**Ras family GTPase (RSR1) in Candida albicans**

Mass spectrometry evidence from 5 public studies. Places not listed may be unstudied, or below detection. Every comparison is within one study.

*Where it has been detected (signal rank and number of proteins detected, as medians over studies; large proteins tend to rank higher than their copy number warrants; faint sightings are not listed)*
- cultured cells [no. 1200 of 3600 (3 studies, 810 to 1700)]
- bone marrow-derived macrophages (Mus musculus with Candida albicans) [no. 3100 of 9300 (1 study)]

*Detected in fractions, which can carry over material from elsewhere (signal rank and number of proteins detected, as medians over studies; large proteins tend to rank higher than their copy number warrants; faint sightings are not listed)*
- cultured cells, mitochondria [no. 560 of 2000 (1 study)]

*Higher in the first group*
- Lee medium vs YNB minimal medium, in Candida albicans SC5314 cells: 2.2x (n=4)